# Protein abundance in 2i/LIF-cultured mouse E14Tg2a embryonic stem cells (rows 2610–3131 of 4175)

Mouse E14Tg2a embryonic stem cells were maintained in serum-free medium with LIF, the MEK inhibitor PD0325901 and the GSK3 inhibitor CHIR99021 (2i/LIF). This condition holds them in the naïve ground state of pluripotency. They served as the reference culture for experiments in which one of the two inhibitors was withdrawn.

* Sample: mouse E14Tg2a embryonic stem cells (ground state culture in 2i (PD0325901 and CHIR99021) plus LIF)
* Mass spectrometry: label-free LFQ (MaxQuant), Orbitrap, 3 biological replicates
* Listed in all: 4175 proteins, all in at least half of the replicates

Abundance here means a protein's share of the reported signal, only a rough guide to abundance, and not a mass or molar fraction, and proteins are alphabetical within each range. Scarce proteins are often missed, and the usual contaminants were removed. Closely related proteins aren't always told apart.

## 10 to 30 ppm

| Symbol | Protein |
| --- | --- |
| Aak1 | AP2-associated protein kinase 1 |
| Aasdhppt | L-aminoadipate-semialdehyde dehydrogenase-phosphopantetheinyl transferase |
| Abcc4 | ATP-binding cassette sub-family C member 4 |
| Abcd3 | ATP-binding cassette sub-family D member 3 |
| Abcf3 | ATP-binding cassette sub-family F member 3 |
| Abi1 | Abl interactor 1 |
| Abr | Active breakpoint cluster region-related protein |
| Abt1 | Activator of basal transcription 1 |
| Acad8 | Isobutyryl-CoA dehydrogenase, mitochondrial |
| Acap2 | Arf-GAP with coiled-coil, ANK repeat and PH domain-containing protein 2 |
| Acbd3 | Golgi resident protein GCP60 |
| Acss2 | Acetyl-coenzyme A synthetase, cytoplasmic |
| Ada | Adenosine deaminase |
| Add3 | Gamma-adducin |
| Ado | 2-aminoethanethiol dioxygenase |
| Adprs | ADP-ribosylhydrolase ARH3 |
| Aen | Apoptosis-enhancing nuclease |
| Afg3l1 | Mitochondrial inner membrane m-AAA protease component AFG3L1 |
| Agfg2 | Arf-GAP domain and FG repeat-containing protein 2 |
| Ahcyl2 | Putative adenosylhomocysteinase 3 |
| Aim2 | Interferon-inducible protein AIM2 |
| Aip | AH receptor-interacting protein |
| Akr1b10 | aldose reductase |
| Akt2 | RAC-beta serine/threonine-protein kinase |
| Aldh6a1 | Methylmalonate-semialdehyde/malonate-semialdehyde dehydrogenase [acylating], mitochondrial |
| Alg2 | Alpha-1,3/1,6-mannosyltransferase ALG2 |
| Anapc1 | Anaphase-promoting complex subunit 1 |
| Anapc4 | Anaphase-promoting complex subunit 4 |
| Ankrd28 | Serine/threonine-protein phosphatase 6 regulatory ankyrin repeat subunit A |
| Anxa1 | Annexin A1 |
| Ap1s1 | AP-1 complex subunit sigma-1A |
| Apip | Methylthioribulose-1-phosphate dehydratase |
| Apobec2 | C->U-editing enzyme APOBEC-2 |
| Apoo | MICOS complex subunit Mic26 |
| Appl1 | DCC-interacting protein 13-alpha |
| Arfgap1 | ADP-ribosylation factor GTPase-activating protein 1 |
| Arfgap2 | ADP-ribosylation factor GTPase-activating protein 2 |
| Arhgef7 | Rho guanine nucleotide exchange factor 7 |
| Ark2n | Protein ARK2N |
| Arl2 | ADP-ribosylation factor-like protein 2 |
| Arl8a | ADP-ribosylation factor-like protein 8A |
| Arpc1a | Actin-related protein 2/3 complex subunit 1A |
| Ascc3 | Activating signal cointegrator 1 complex subunit 3 |
| Asf1a | Histone chaperone ASF1A |
| Asph | Aspartyl/asparaginyl beta-hydroxylase |
| Atad5 | ATPase family AAA domain-containing protein 5 |
| Atf7ip | Activating transcription factor 7-interacting protein 1 |
| Atpaf1 | ATP synthase mitochondrial F1 complex assembly factor 1 |
| Atxn3 | Ataxin-3 |
| Aurkb | Aurora kinase B |
| Babam2 | BRISC and BRCA1-A complex member 2 |
| Bckdhb | 2-oxoisovalerate dehydrogenase subunit beta, mitochondrial |
| Bcl2l13 | Bcl-2-like protein 13 |
| Bend3 | BEN domain-containing protein 3 |
| Bod1l | Biorientation of chromosomes in cell division protein 1-like 1 |
| Bri3bp | BRI3-binding protein |
| Brk1 | Protein BRICK1 |
| Brpf1 | Peregrin |
| Capg | Macrophage-capping protein |
| Cast | Calpastatin |
| Cc2d1b | Coiled-coil and C2 domain-containing protein 1B |
| Ccdc117 | Coiled-coil domain-containing protein 117 |
| Ccdc9 | Coiled-coil domain-containing protein 9 |
| Ccnk | Cyclin-K |
| Ccnt1 | Cyclin-T1 |
| Ccnt2 | Cyclin-T2 |
| Cdc16 | Cell division cycle protein 16 homolog |
| Cdc40 | Pre-mRNA-processing factor 17 |
| Cdca2 | Cell division cycle-associated protein 2 |
| Cdca3 | Cell division cycle-associated protein 3 |
| Cdk5rap2 | CDK5 regulatory subunit-associated protein 2 |
| Cdkn2aip | CDKN2A-interacting protein |
| Cenpf | Centromere protein F |
| Chchd5 | Coiled-coil-helix-coiled-coil-helix domain-containing protein 5 |
| Chtf18 | Chromosome transmission fidelity protein 18 homolog |
| Ciao2b | Cytosolic iron-sulfur assembly component 2B |
| Clasp1 | CLIP-associating protein 1 |
| Clp1 | Polyribonucleotide 5'-hydroxyl-kinase Clp1 |
| Cmas | N-acylneuraminate cytidylyltransferase |
| Cmss1 | Protein CMSS1 |
| Cnpy3 | Protein canopy homolog 3 |
| Coasy | Bifunctional coenzyme A synthase |
| Cog1 | Conserved oligomeric Golgi complex subunit 1 |
| Cog2 | Conserved oligomeric Golgi complex subunit 2 |
| Cog4 | Conserved oligomeric Golgi complex subunit 4 |
| Cog7 | Conserved oligomeric Golgi complex subunit 7 |
| Cops7b | COP9 signalosome complex subunit 7b |
| Cox15 | Heme A synthase COX15 |
| Cox7a2l | Cytochrome c oxidase subunit 7A2-like, mitochondrial |
| Crip2 | Cysteine-rich protein 2 |
| Crtap | Cartilage-associated protein |
| Cwc27 | Spliceosome-associated protein CWC27 homolog |
| Cwf19l1 | CWF19-like protein 1 |
| Cybc1 | Cytochrome b-245 chaperone 1 |
| Cyp20a1 | Cytochrome P450 20A1 |
| D8Ertd738e | Leydig cell tumor 10 kDa protein homolog |
| Dag1 | Dystroglycan 1 |
| Dbr1 | Lariat debranching enzyme |
| Dcaf7 | DDB1- and CUL4-associated factor 7 |
| Dcp1a | mRNA-decapping enzyme 1A |
| Dctd | Deoxycytidylate deaminase |
| Ddrgk1 | DDRGK domain-containing protein 1 |
| Ddx50 | ATP-dependent RNA helicase DDX50 |
| Dgcr8 | Microprocessor complex subunit DGCR8 |
| Dhps | Deoxyhypusine synthase |
| Dhtkd1 | 2-oxoadipate dehydrogenase complex component E1 |
| Dhx33 | ATP-dependent RNA helicase DHX33 |
| Dmd | Dystrophin |
| Dna2 | DNA replication ATP-dependent helicase/nuclease DNA2 |
| Dnaaf10 | Dynein axonemal assembly factor 10 |
| Dnajb12 | DnaJ homolog subfamily B member 12 |
| Dnmt3a | DNA (cytosine-5)-methyltransferase 3A |
| Dpm1 | Dolichol-phosphate mannosyltransferase subunit 1 |
| Dr1 | Protein Dr1 |
| Drap1 | Dr1-associated corepressor |
| Dusp3 | Dual specificity protein phosphatase 3 |
| Dusp9 | Dual specificity protein phosphatase |
| Dync1li2 | Cytoplasmic dynein 1 light intermediate chain 2 |
| Ecd | Protein ecdysoneless homolog |
| Efl1 | Elongation factor-like GTPase 1 |
| Ehmt1 | Histone-lysine N-methyltransferase EHMT1 |
| Ehmt2 | Histone-lysine N-methyltransferase EHMT2 |
| Eif1ad | Probable RNA-binding protein EIF1AD |
| Elp4 | Elongator complex protein 4 |
| Emb | Embigin |
| Emc2 | ER membrane protein complex subunit 2 |
| Engase | Cytosolic endo-beta-N-acetylglucosaminidase |
| Epb41 | Protein 4.1 |
| Epn2 | Epsin-2 |
| Ergic1 | Endoplasmic reticulum-Golgi intermediate compartment protein 1 |
| Ergic3 | Endoplasmic reticulum-Golgi intermediate compartment protein 3 |
| Exoc8 | Exocyst complex component 8 |
| Exosc1 | Exosome complex component CSL4 |
| Fads1 | Acyl-CoA (8-3)-desaturase |
| Fam114a2 | Protein FAM114A2 |
| Fam3c | Protein FAM3C |
| Fam98c | Family with sequence similarity 98, member C |
| Fbxo30 | F-box only protein 30 |
| Fbxw11 | F-box/WD repeat-containing protein 11 |
| Fgd1 | FYVE, RhoGEF and PH domain-containing protein 1 |
| Fkbp11 | Peptidyl-prolyl cis-trans isomerase FKBP11 |
| Flii | Protein flightless-1 homolog |
| Fnbp1 | Formin-binding protein 1 |
| Fntb | Protein farnesyltransferase subunit beta |
| Fpgs | Folylpolyglutamate synthase, mitochondrial |
| Fsaf1 | 40S small subunit processome assembly factor 1 |
| Fth1 | Ferritin heavy chain |
| Fxr2 |  |
| Gaa | Lysosomal alpha-glucosidase |
| Gadd45gip1 | Large ribosomal subunit protein mL64 |
| Gfer | FAD-linked sulfhydryl oxidase ALR |
| Gfm2 | Ribosome-releasing factor 2, mitochondrial |
| Gga3 | ADP-ribosylation factor-binding protein GGA3 |
| Ggt1 | Glutathione hydrolase 1 proenzyme |
| Gid8 | Glucose-induced degradation protein 8 homolog |
| Gins2 | DNA replication complex GINS protein PSF2 |
| Glrx | Glutaredoxin-1 |
| Glrx5 | Glutaredoxin-related protein 5, mitochondrial |
| Gm14305 | Novel KRAB box and zinc finger, C2H2 type domain containing protein |
| Gmppa | Mannose-1-phosphate guanylyltransferase regulatory subunit alpha |
| Gnas | Guanine nucleotide-binding protein G(s) subunit alpha isoforms XLas |
| Golga3 | Golgin subfamily A member 3 |
| Golga4 | Golgin subfamily A member 4 |
| Gpn1 | GPN-loop GTPase 1 |
| Gpn3 | GPN-loop GTPase 3 |
| Grb7 | Growth factor receptor-bound protein 7 |
| Grk2 | Beta-adrenergic receptor kinase 1 |
| Gsk3a | Glycogen synthase kinase-3 alpha |
| Gtf2h2 | General transcription factor IIH subunit 2 |
| Gtf3c4 | General transcription factor 3C polypeptide 4 |
| Gtf3c5 | General transcription factor 3C polypeptide 5 |
| Hacd2 | Very-long-chain (3R)-3-hydroxyacyl-CoA dehydratase 2 |
| Hagh | Hydroxyacylglutathione hydrolase, mitochondrial |
| Haus5 | HAUS augmin-like complex subunit 5 |
| Haus6 | HAUS augmin-like complex, subunit 6 |
| Hdhd5 | Haloacid dehalogenase-like hydrolase domain-containing 5 |
| Helb | DNA helicase B |
| Herc2 | E3 ubiquitin-protein ligase HERC2 |
| Hexa | Beta-hexosaminidase subunit alpha |
| Hmgcl | Hydroxymethylglutaryl-CoA lyase, mitochondrial |
| Hmgn5 | High mobility group nucleosome-binding domain-containing protein 5 |
| Hnrnph2 | Heterogeneous nuclear ribonucleoprotein H2 |
| Hnrnph3 | Heterogeneous nuclear ribonucleoprotein H3 |
| Hook2 | Protein Hook homolog 2 |
| Hsd17b11 | Estradiol 17-beta-dehydrogenase 11 |
| Hsf2bp | Heat shock factor 2-binding protein |
| Htatsf1 | 17S U2 SnRNP complex component HTATSF1 |
| Ilk | Scaffold protein ILK |
| Imp4 | U3 small nucleolar ribonucleoprotein protein IMP4 |
| Ints10 | Integrator complex subunit 10 |
| Ints11 | Integrator complex subunit 11 |
| IntS13 | Integrator complex subunit 13 |
| Ints2 | Integrator complex subunit 2 |
| Ints8 | Integrator complex subunit 8 |
| Ints9 | Integrator complex subunit 9 |
| Ipo8 | Importin-8 |
| Iqgap2 | Ras GTPase-activating-like protein IQGAP2 |
| Iqgap3 | IQ motif containing GTPase activating protein 3 |
| Isg20l2 | Interferon-stimulated 20 kDa exonuclease-like 2 |
| Isoc1 | Isochorismatase domain-containing protein 1 |
| Itga5 | Integrin alpha-5 |
| Itgav | Integrin alpha-V |
| Kbtbd8 | Kelch repeat and BTB domain-containing protein 8 |
| Kdm2b | Lysine-specific demethylase 2B |
| Kdm5c | Lysine-specific demethylase 5C |
| Kif20b | Kinesin-like protein KIF20B |
| Kit | Mast/stem cell growth factor receptor Kit |
| Klc1 | Kinesin light chain 1 |
| Knop1 | Lysine-rich nucleolar protein 1 |
| Kpna1 | Importin subunit alpha-5 |
| L3mbtl2 | Lethal(3)malignant brain tumor-like protein 2 |
| Lancl2 | LanC-like protein 2 |
| Larp4b | La-related protein 4B |
| Ldlr | Low-density lipoprotein receptor |
| Lefty2 | Left-right determination factor 2 |
| Leo1 | RNA polymerase-associated protein LEO1 |
| Lgalsl | Galectin-related protein |
| Lrp2 | Low-density lipoprotein receptor-related protein 2 |
| Lsm1 | U6 snRNA-associated Sm-like protein LSm1 |
| Lsm14b | Protein LSM14 homolog B |
| Lsm8 | U6 snRNA-associated Sm-like protein LSm8 |
| Lzic | Protein LZIC |
| Man2b1 | Lysosomal alpha-mannosidase |
| Map2k2 | Dual specificity mitogen-activated protein kinase kinase 2 |
| Map2k4 | Dual specificity mitogen-activated protein kinase kinase 4 |
| Map2k6 | Dual specificity mitogen-activated protein kinase kinase 6 |
| Marchf5 | E3 ubiquitin-protein ligase MARCHF5 |
| Mcl1 | Induced myeloid leukemia cell differentiation protein Mcl-1 homolog |
| Mdp1 | Magnesium-dependent phosphatase 1 |
| Med1 | Mediator of RNA polymerase II transcription subunit 1 |
| Med17 | Mediator of RNA polymerase II transcription subunit 17 |
| Med20 | Mediator of RNA polymerase II transcription subunit 20 |
| Med4 | Mediator of RNA polymerase II transcription subunit 4 |
| Mepce | 7SK snRNA methylphosphate capping enzyme |
| Mettl2 | tRNA N(3)-cytidine methyltransferase METTL2 |
| Mfn1 | Mitofusin-1 |
| Mia2 | Melanoma inhibitory activity protein 2 |
| Mia3 | Transport and Golgi organization protein 1 homolog |
| Mien1 | Migration and invasion enhancer 1 |
| Mkrn2 | E3 ubiquitin-protein ligase makorin-2 |
| Mmut | Methylmalonyl-CoA mutase, mitochondrial |
| Mocs3 | Adenylyltransferase and sulfurtransferase MOCS3 |
| Morc1 | MORC family CW-type zinc finger protein 1 |
| Mpp1 | 55 kDa erythrocyte membrane protein |
| Mpp7 | MAGUK p55 subfamily member 7 |
| Mpst | 3-mercaptopyruvate sulfurtransferase |
| Mrpl1 | Large ribosomal subunit protein uL1m |
| Mrpl11 | Large ribosomal subunit protein uL11m |
| Mrpl13 | Large ribosomal subunit protein uL13m |
| Mrpl16 | Large ribosomal subunit protein uL16m |
| Mrpl20 | Large ribosomal subunit protein bL20m |
| Mrpl23 | Large ribosomal subunit protein uL23m |
| Mrpl24 | Large ribosomal subunit protein uL24m |
| Mrpl28 | Large ribosomal subunit protein bL28m |
| Mrpl4 | Large ribosomal subunit protein uL4m |
| Mrpl41 | Large ribosomal subunit protein mL41 |
| Mrpl43 | Large ribosomal subunit protein mL43 |
| Mrpl44 | Large ribosomal subunit protein mL44 |
| Mrpl49 | Large ribosomal subunit protein mL49 |
| Mrpl53 | Large ribosomal subunit protein mL53 |
| Mrpl55 | Large ribosomal subunit protein mL55 |
| Mrpl9 | Large ribosomal subunit protein bL9m |
| Mrps15 | Small ribosomal subunit protein uS15m |
| Mrps17 | Small ribosomal subunit protein uS17m |
| Mrps24 | Small ribosomal subunit protein uS3m |
| Mrps30 | Large ribosomal subunit protein mL65 |
| Msi2 | RNA-binding protein Musashi homolog 2 |
| Myo9b | Unconventional myosin-IXb |
| N4bp1 | NEDD4-binding protein 1 |
| Naa20 | N-alpha-acetyltransferase 20 |
| Nadk2 | NAD kinase 2, mitochondrial |
| Natd1 | Protein NATD1 |
| Ncam1 | Neural cell adhesion molecule 1 |
| Ncbp2 | Nuclear cap-binding protein subunit 2 |
| Ncoa3 | Nuclear receptor coactivator 3 |
| Ncoa5 | Nuclear receptor coactivator 5 |
| Ndc1 | Nucleoporin NDC1 |
| Ndc80 | Kinetochore protein NDC80 homolog |
| Ndufa11 | NADH dehydrogenase [ubiquinone] 1 alpha subcomplex subunit 11 |
| Ndufa12 | NADH dehydrogenase [ubiquinone] 1 alpha subcomplex subunit 12 |
| Ndufa3 | NADH dehydrogenase [ubiquinone] 1 alpha subcomplex subunit 3 |
| Ndufa7 | NADH dehydrogenase [ubiquinone] 1 alpha subcomplex subunit 7 |
| Ndufb3 | NADH dehydrogenase [ubiquinone] 1 beta subcomplex subunit 3 |
| Ndufb4 | NADH dehydrogenase [ubiquinone] 1 beta subcomplex subunit 4 |
| Ndufb7 | NADH dehydrogenase [ubiquinone] 1 beta subcomplex subunit 7 |
| Ndufs7 | NADH dehydrogenase [ubiquinone] iron-sulfur protein 7, mitochondrial |
| Nectin2 | Nectin-2 |
| Nefh | Neurofilament heavy polypeptide |
| Nelfb | Negative elongation factor B |
| Nelfe | Negative elongation factor E |
| Nepro | Nucleolus and neural progenitor protein |
| Niban1 | Protein Niban 1 |
| Nid1 | Nidogen-1 |
| Nipsnap2 | Protein NipSnap homolog 2 |
| Nnt | NAD(P) transhydrogenase, mitochondrial |
| Npc1 | NPC intracellular cholesterol transporter 1 |
| Nptn | Neuroplastin |
| Nr0b1 | Nuclear receptor subfamily 0 group B member 1 |
| Nras | GTPase NRas |
| Nrbp1 | Nuclear receptor-binding protein |
| Nrf1 | Nuclear respiratory factor 1 |
| Nrm | Nurim |
| Nubp2 | Cytosolic Fe-S cluster assembly factor NUBP2 |
| Nudt2 | Bis(5'-nucleosyl)-tetraphosphatase [asymmetrical] |
| Nudt3 | Diphosphoinositol polyphosphate phosphohydrolase 1 |
| Nudt9 | ADP-ribose pyrophosphatase, mitochondrial |
| Nufip1 | FMR1-interacting protein NUFIP1 |
| Nusap1 | Nucleolar and spindle-associated protein 1 |
| Nxn | Nucleoredoxin |
| Nxt1 | NTF2-related export protein 1 |
| Oard1 | ADP-ribose glycohydrolase OARD1 |
| Ogfod1 | Prolyl 3-hydroxylase OGFOD1 |
| Orc2 | Origin recognition complex subunit 2 |
| Osbp | Oxysterol-binding protein 1 |
| Osbpl11 | Oxysterol-binding protein-related protein 11 |
| Osbpl1a | Oxysterol-binding protein-related protein 1 |
| Osbpl9 | Oxysterol-binding protein-related protein 9 |
| Oxa1l | Mitochondrial inner membrane protein OXA1L |
| Paip1 | Polyadenylate-binding protein-interacting protein 1 |
| Pak1 | Serine/threonine-protein kinase PAK 1 |
| Palm3 | Paralemmin-3 |
| Pam16 | Mitochondrial import inner membrane translocase subunit TIM16 |
| Paxbp1 | PAX3- and PAX7-binding protein 1 |
| Pcgf6 | Polycomb group RING finger protein 6 |
| Pdcd2 | Programmed cell death protein 2 |
| Pdcd4 | Programmed cell death protein 4 |
| Pdia5 | Protein disulfide-isomerase A5 |
| Pdk3 | [Pyruvate dehydrogenase (acetyl-transferring)] kinase isozyme 3, mitochondrial |
| Pdp2 | [Pyruvate dehydrogenase [acetyl-transferring]]-phosphatase 2, mitochondrial |
| Pdpk1 | 3-phosphoinositide-dependent protein kinase 1 |
| Pdxp | Chronophin |
| Pecr | Peroxisomal trans-2-enoyl-CoA reductase |
| Pef1 | Peflin |
| Peg3 | Paternally-expressed gene 3 protein |
| Pelo | Protein pelota homolog |
| Pex14 | Peroxisomal membrane protein PEX14 |
| Pex5 | Peroxisomal targeting signal 1 receptor |
| Pfkm | ATP-dependent 6-phosphofructokinase, muscle type |
| Pgm1 | Phosphoglucomutase-1 |
| Phf23 | PHD finger protein 23 |
| Phf6 | PHD finger protein 6 |
| Pias2 | E3 SUMO-protein ligase PIAS2 |
| Pih1d1 | PIH1 domain-containing protein 1 |
| Pik3r4 | Phosphoinositide 3-kinase regulatory subunit 4 |
| Pip4p1 | Type 1 phosphatidylinositol 4,5-bisphosphate 4-phosphatase |
| Pisd | Phosphatidylserine decarboxylase proenzyme, mitochondrial |
| Pkn2 | Serine/threonine-protein kinase N2 |
| Plod3 | Multifunctional procollagen lysine hydroxylase and glycosyltransferase LH3 |
| Pls1 | Plastin-1 |
| Pmm2 | Phosphomannomutase 2 |
| Pnpla6 | Patatin-like phospholipase domain-containing protein 6 |
| Pnpo | Pyridoxine-5'-phosphate oxidase |
| Poglut1 | Protein O-glucosyltransferase 1 |
| Pold3 | DNA polymerase delta subunit 3 |
| Pole3 | DNA polymerase epsilon subunit 3 |
| Polr1e | DNA-directed RNA polymerase I subunit RPA49 |
| Polr1f | DNA-directed RNA polymerase I subunit RPA43 |
| Polr2d | DNA-directed RNA polymerase II subunit RPB4 |
| Polr2l | DNA-directed RNA polymerases I, II, and III subunit RPABC5 |
| Polr3c | DNA-directed RNA polymerase III subunit RPC3 |
| Pou2f1 | POU domain, class 2, transcription factor 1 |
| Ppfia1 | Liprin-alpha 1 |
| Ppfibp1 | Liprin-beta-1 |
| Ppil3 | Peptidyl-prolyl cis-trans isomerase-like 3 |
| Ppm1f | Protein phosphatase 1F |
| Ppp1r9b | Neurabin-2 |
| Ppp3ca | Protein phosphatase 3 catalytic subunit alpha |
| Ppp4r3b | Serine/threonine-protein phosphatase 4 regulatory subunit 3B |
| Pqbp1 | Polyglutamine-binding protein 1 |
| Prkrip1 | PRKR-interacting protein 1 |
| Prodh | Proline dehydrogenase 1, mitochondrial |
| Prpf38b | Pre-mRNA-splicing factor 38B |
| Psmc3ip | Homologous-pairing protein 2 homolog |
| Psmd10 | 26S proteasome non-ATPase regulatory subunit 10 |
| Psmg3 | Proteasome assembly chaperone 3 |
| Psmg4 | Proteasome assembly chaperone 4 |
| Pum2 | Pumilio homolog 2 |
| Purb | Transcriptional regulator protein Pur-beta |
| QNG1 | Queuosine 5'-phosphate N-glycosylase/hydrolase |
| Qtrt1 | Queuine tRNA-ribosyltransferase catalytic subunit 1 |
| Qtrt2 | Queuine tRNA-ribosyltransferase accessory subunit 2 |
| Rab5b | Ras-related protein Rab-5B |
| Rabggtb | Geranylgeranyl transferase type-2 subunit beta |
| Rad23a | UV excision repair protein RAD23 homolog A |
| Rala | Ras-related protein Ral-A |
| Rap1gds1 | Rap1 GTPase-GDP dissociation stimulator 1 |
| Rars2 | Probable arginine--tRNA ligase, mitochondrial |
| Rbbp6 | E3 ubiquitin-protein ligase RBBP6 |
| Rbfox2/Rbfox1 | RNA binding protein fox-1 homolog 2 |
| Rbis | Ribosomal biogenesis factor |
| Rbm42 | RNA-binding protein 42 |
| Rbm5 | RNA-binding protein 5 |
| Rbm7 | RNA-binding protein 7 |
| Reep5 | Receptor expression-enhancing protein 5 |
| Relch | RAB11-binding protein RELCH |
| Reps1 | RalBP1-associated Eps domain-containing protein 1 |
| Rer1 | Protein RER1 |
| Rexo4 | RNA exonuclease 4 |
| Rfk | Riboflavin kinase |
| Rictor | Rapamycin-insensitive companion of mTOR |
| Rida | 2-iminobutanoate/2-iminopropanoate deaminase |
| Rnf126 | E3 ubiquitin-protein ligase RNF126 |
| Rnf7 | RING-box protein 2 |
| Rngtt | mRNA-capping enzyme |
| RO60 | RNA-binding protein Ro60 |
| Rpp38 | Ribonuclease P protein subunit p38 |
| Rptor | Regulatory-associated protein of mTOR |
| Rpusd2 | Pseudouridylate synthase RPUSD2 |
| Rrn3 | RNA polymerase I-specific transcription initiation factor RRN3 |
| RtcA | RNA 3'-terminal phosphate cyclase |
| Rtf2 | Replication termination factor 2 |
| Rtn1 | Reticulon-1 |
| Rwdd4 | RWD domain-containing protein 4 |
| Sar1b | Small COPII coat GTPase SAR1B |
| Scaf11 | SR-related CTD-associated factor 11 |
| Scaf8 | SR-related and CTD-associated factor 8 |
| Sec16a | Protein transport protein Sec16A |
| Serpinb1a | Leukocyte elastase inhibitor A |
| Sh3bp1 | SH3 domain-binding protein 1 |
| Sin3b | Paired amphipathic helix protein Sin3b |
| Slc1a5 | Neutral amino acid transporter B(0) |
| Slc25a15 | Mitochondrial ornithine transporter 1 |
| Slc25a22 | Mitochondrial glutamate carrier 1 |
| Slc29a1 | Equilibrative nucleoside transporter 1 |
| Slc35f2 | Solute carrier family 35 member F2 |
| Slc4a1ap | Solute carrier family 4 (anion exchanger), member 1, adaptor protein |
| Slc7a3 | Cationic amino acid transporter 3 |
| Slc7a6os | Probable RNA polymerase II nuclear localization protein SLC7A6OS |
| Slu7 | Pre-mRNA-splicing factor SLU7 |
| Smap1 | Stromal membrane-associated protein 1 |
| Smarcd2 | SWI/SNF-related matrix-associated actin-dependent regulator of chromatin subfamily D member 2 |
| Smc5 | Structural maintenance of chromosomes protein 5 |
| Smg6 | Telomerase-binding protein EST1A |
| Smyd3 | Histone-lysine N-methyltransferase SMYD3 |
| Snap47 | Synaptosomal-associated protein 47 |
| Snf8 | Vacuolar-sorting protein SNF8 |
| Snx27 | Sorting nexin-27 |
| Spg7 | Mitochondrial inner membrane m-AAA protease component paraplegin |
| Sptlc1 | Serine palmitoyltransferase 1 |
| Sptlc2 | Serine palmitoyltransferase 2 |
| Srbd1 | S1 RNA-binding domain-containing protein 1 |
| Srfbp1 | Serum response factor-binding protein 1 |
| Sri | Sorcin |
| Srp19 | Signal recognition particle 19 kDa protein |
| Stam2 | Signal transducing adapter molecule 2 |
| Strn3 | Striatin-3 |
| Stx8 | Syntaxin-8 |
| Sugp1 | SURP and G-patch domain-containing protein 1 |
| Sumf2 | Inactive C-alpha-formylglycine-generating enzyme 2 |
| Syf2 | Pre-mRNA-splicing factor SYF2 |
| Taco1 | Translational activator of cytochrome c oxidase 1 |
| Taf10 | Transcription initiation factor TFIID subunit 10 |
| Taf5l | TAF5-like RNA polymerase II p300/CBP-associated factor-associated factor 65 kDa subunit 5L |
| Tars2 | Threonine--tRNA ligase, mitochondrial |
| Tbc1d10a | TBC1 domain family member 10A |
| Tbc1d10b | TBC1 domain family member 10B |
| Tcea3 | Transcription elongation factor A protein 3 |
| Tdp1 | Tyrosyl-DNA phosphodiesterase 1 |
| Tdrp | Testis development-related protein |
| Tefm | Transcription elongation factor, mitochondrial |
| Thg1l | Probable tRNA(His) guanylyltransferase |
| Thoc3 | THO complex subunit 3 |
| Timm8a1 | Mitochondrial import inner membrane translocase subunit Tim8 A |
| Tipin | TIMELESS-interacting protein |
| Tmem165 | Putative divalent cation/proton antiporter TMEM165 |
| Tmem87a | Transmembrane protein 87A |
| Tmsb10 | Thymosin beta-10 |
| Tmx2 | Thioredoxin-related transmembrane protein 2 |
| Tollip | Toll-interacting protein |
| Tom1 | Target of Myb1 membrane trafficking protein |
| Top2b | DNA topoisomerase 2-beta |
| Tor1aip1 | Torsin-1A-interacting protein 1 |
| Tox4 | TOX high mobility group box family member 4 |
| Tp53 | Cellular tumor antigen p53 |
| Tradd | Tumor necrosis factor receptor type 1-associated DEATH domain protein |
| Trappc11 | Trafficking protein particle complex subunit 11 |
| Trim27 | Zinc finger protein RFP |
| Triobp | TRIO and F-actin-binding protein |
| Trmt6 | tRNA (adenine(58)-N(1))-methyltransferase non-catalytic subunit TRM6 |
| Ttc39b | Tetratricopeptide repeat protein 39B |
| Tut1 | Speckle targeted PIP5K1A-regulated poly(A) polymerase |
| Tut4 | Terminal uridylyltransferase 4 |
| Txlng | Gamma-taxilin |
| Txn2 | Thioredoxin, mitochondrial |
| Ube2g1 | Ubiquitin-conjugating enzyme E2 G1 |
| Ube2q1 | Ubiquitin-conjugating enzyme E2 Q1 |
| Ube2r2 | Ubiquitin-conjugating enzyme E2 R2 |
| Ube3c | Ubiquitin-protein ligase E3C |
| Ubl5 | Ubiquitin-like protein 5 |
| Ublcp1 | Ubiquitin-like domain-containing CTD phosphatase 1 |
| Upf2 | Regulator of nonsense transcripts 2 |
| Uri1 | Unconventional prefoldin RPB5 interactor |
| Use1 | Vesicle transport protein USE1 |
| Usp24 | Ubiquitin carboxyl-terminal hydrolase 24 |
| Usp36 | Ubiquitin carboxyl-terminal hydrolase 36 |
| Usp47 | Ubiquitin carboxyl-terminal hydrolase 47 |
| Usp8 | Ubiquitin carboxyl-terminal hydrolase 8 |
| Vamp8 | Vesicle-associated membrane protein 8 |
| Virma | Protein virilizer homolog |
| Vma22 | Vacuolar ATPase assembly protein VMA22 |
| Vps26b | Vacuolar protein sorting-associated protein 26B |
| Vps28 | Vacuolar protein sorting-associated protein 28 homolog |
| Vti1b | Vesicle transport through interaction with t-SNAREs homolog 1B |
| Washc4 | WASH complex subunit 4 |
| Wdr4 | tRNA (guanine-N(7)-)-methyltransferase non-catalytic subunit WDR4 |
| Wdr48 | WD repeat-containing protein 48 |
| Wdr6 | tRNA (34-2'-O)-methyltransferase regulator WDR6 |
| Wdr70 | WD repeat-containing protein 70 |
| Wipi2 | WD repeat domain phosphoinositide-interacting protein 2 |
| Wrnip1 | ATPase WRNIP1 |
| Wtap | Pre-mRNA-splicing regulator WTAP |
| Yeats2 | YEATS domain-containing protein 2 |
| Yipf5 | Protein YIPF5 |
| Zc3h13 | Zinc finger CCCH domain-containing protein 13 |
| Zfpl1 | Zinc finger protein-like 1 |
| Zmym2 | Zinc finger MYM-type protein 2 |
| Znf219 | Zinc finger protein 219 |
| Znf326 | DBIRD complex subunit ZNF326 |
| Znf428 | Zinc finger protein 428 |
| Znf598 | E3 ubiquitin-protein ligase ZNF598 |
| Znf706 | Zinc finger protein 706 |
| Znrd2 | Protein ZNRD2 |